Mettl14 – N(6)-adenosine-methyltransferase non-catalytic subunit METTL14 in Mus musculus

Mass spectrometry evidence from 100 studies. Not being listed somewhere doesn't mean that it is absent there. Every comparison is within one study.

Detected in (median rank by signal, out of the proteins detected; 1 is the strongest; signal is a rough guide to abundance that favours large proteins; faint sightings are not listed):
• MH22a cells; #1700 of 6300 (1 study)
• naive CD4+ T cells; #1600 of 4500 (1 study)
• retina; #2400 of 6100 (5 studies, 1900 to 3400)
• activated CD4+ T cells; #2100 of 4400 (1 study)
• neural retina; #2700 of 6200 (2 studies, 2300 to 3100)
• forebrain excitatory neurons; #2400 of 4700 (1 study)
• spinal cord stem cell cultures; #3100 of 7700 (1 study)
• spermatogonia; #3300 of 7300 (1 study)
• lymph node T cells; #3300 of 7000 (1 study)
• marginal zone B cells; #2800 of 4900 (1 study)
• splenic marginal zone B cells; #2900 of 4900 (1 study)
• neuroblastoma tumor; #3700 of 8200 (2 studies, 2900 to 4600)
• γδT17 cells; #3300 of 6100 (1 study)
• C2C12 cells; #3600 of 7200 (1 study)
• immortalized bone marrow-derived macrophages; #3200 of 5700 (2 studies, 2000 to 4400)
• B cells; #3600 of 6800 (2 studies, 3100 to 4100)
• pluripotent stem cells; #3600 of 7000 (1 study)
• CD4+ T cells; #3700 of 7100 (6 studies, 2300 to 4100)
• round spermatids; #3700 of 7000 (1 study)
• retinal progenitor cells; #3100 of 4700 (1 study)
• microglia; #3700 of 6700 (6 studies, 3500 to 4100)
• cerebellum; #3600 of 6000 (1 study)
• mammary xenograft tumor (Homo sapiens with Mus musculus); #4200 of 8100 (1 study)
• embryonic stem cells; #3800 of 6800 (8 studies, middle half 3000 to 4500)
• pancreatic cancer cells; #3900 of 7100 (1 study)
• activated splenocytes; #3300 of 5000 (1 study)
• spermatocytes; #3900 of 7000 (1 study)
• LLC cells; #3600 of 5500 (1 study)
• T cells; #4000 of 6800 (2 studies, 3600 to 4400)
• CD8+ T cells; #4000 of 6900 (8 studies, middle half 3900 to 4300)
• hippocampus; #4400 of 8400 (1 study)
• small intestine; #3500 of 5200 (1 study)
• testis; #4600 of 8900 (2 studies, 4300 to 4900)
• large intestine; #4200 of 7300 (1 study)
• spinal cord macrophages; #4600 of 8400 (1 study)
• spleen; #4100 of 6600 (3 studies, 4100 to 4500)
• MIN6 cells; #4600 of 8300 (1 study)
• Th17 cells; #4100 of 6000 (1 study)
• Th2 cells; #4600 of 7200 (1 study)
• pancreatic islets; #4600 of 7200 (2 studies, 3900 to 5300)
• somites; #4900 of 7800 (1 study)
• forebrain; #4900 of 7600 (1 study)
• B16-F10 cells; #4800 of 7400 (1 study)
• embryonic fibroblasts; #4800 of 7300 (4 studies, 4200 to 6000)
• NIH-3T3 cells; #4700 of 6800 (2 studies, 4600 to 4700)
• thymus; #5100 of 7900 (2 studies, 4800 to 5400)
• ovary; #5100 of 7900 (1 study)
• bone marrow; #5100 of 7600 (2 studies, 3900 to 6300)
• blood progenitor cells; #5300 of 8300 (1 study)
• posterior presomitic mesoderm; #5200 of 7800 (1 study)
• IMG microglial cells; #5200 of 7700 (2 studies, 5100 to 5200)
• anterior presomitic mesoderm; #5200 of 7800 (1 study)
• colon epithelial cells; #5200 of 7700 (1 study)
• kidney glomerulus; #5600 of 8800 (1 study)
• brain; #6000 of 9900 (1 study)
• striatum; #5800 of 8800 (1 study)
• lung; #5800 of 8300 (2 studies, 4800 to 6800)
• glomeruli; #6400 of 9700 (1 study)
• kidney; #7300 of 11000 (1 study)

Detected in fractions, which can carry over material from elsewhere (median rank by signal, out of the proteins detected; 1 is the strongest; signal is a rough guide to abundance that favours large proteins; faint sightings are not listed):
• embryonic stem cells, chromatin; #1600 of 7900 (1 study)

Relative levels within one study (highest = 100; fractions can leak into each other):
• microglia 100, cultured microglia 11, BV-2 cells 5
• dorsal spinal cord 100, dorsal root ganglion 38, paw skin 16

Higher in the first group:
• Ant2 knockout vs wild type, in CD8 T cells from spleen of mice: quantified only in Ant2 knockout (n=5)
• Usp30 knockout vs wild type, both restimulated with anti-CD3 for 4.5 h, in in vitro activated cytotoxic T lymphocytes from mouse, maintained in IL-2: 5.1x (n=4)
• Ndufs4 knockout vs non-targeting control, in allograft tumors of mouse melanoma cells grown in C57BL/6 mice: 1.4x (n=4)
• cerulein-induced acute pancreatitis vs sham, in pancreas of mice: 1.6x (n=6)

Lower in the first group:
• LPS + IL-4 stimulation vs naive, in primary B cells from mouse lymph nodes, activated in culture: 2.2x (n=3)
• activated vs naive, in primary B cells from mouse lymph nodes: 3x (n=3)
• LPS and IL-4 (24 h) vs naive, in CD19+ B cells sorted from lymph nodes of adult C57BL/6 mice: 2.7x (n=3)
• anti-CD40 (40 h) vs naive, in B cells purified from lymph nodes of adult C57BL/6 mice: 2.1x (n=3)
• anti-CD40 + IL-4 (40 h) vs naive, in B cells purified from lymph nodes of adult C57BL/6 mice: 2.7x (n=3)
• anti-IgM (40 h) vs naive, in B cells purified from lymph nodes of adult C57BL/6 mice: 2.8x (n=3)
• anti-IgM + anti-CD40 (40 h) vs naive, in B cells purified from lymph nodes of adult C57BL/6 mice: 2.5x (n=3); this study has 2 more such comparisons
• Compound 27 Elovl1 inhibitor (7 days) vs vehicle, in membrane fraction of bone marrow cells from INR leukemic mice co-cultured with bone marrow endothelial cells: 1.9x (n=3)
• CD3/CD28 stimulation for 48 h vs not stimulated, Foxk1 knockout, in CD8+ T cells from wild-type mice: 1.8x (n=4)
• CYLD-deficient vs wild-type, day 3 of reprogramming, in mouse embryonic fibroblasts and early iPSC colonies during reprogramming with Yamanaka factors: 2.1x (n=3)
• CYLD-deficient vs wild-type, day 4 of reprogramming, in mouse embryonic fibroblasts and early iPSC colonies during reprogramming with Yamanaka factors: 1.7x (n=3)
• day 3 vs day 0 of reprogramming, CYLD-deficient, in mouse embryonic fibroblasts and early iPSC colonies during reprogramming with Yamanaka factors: 1.7x (n=3)

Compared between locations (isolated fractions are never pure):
• dorsal spinal cord vs dorsal root ganglia, in Mus musculus: 2.7x higher (n=6)
• nucleus vs cytosol, in mouse neural stem cells: 1.6x higher (n=4)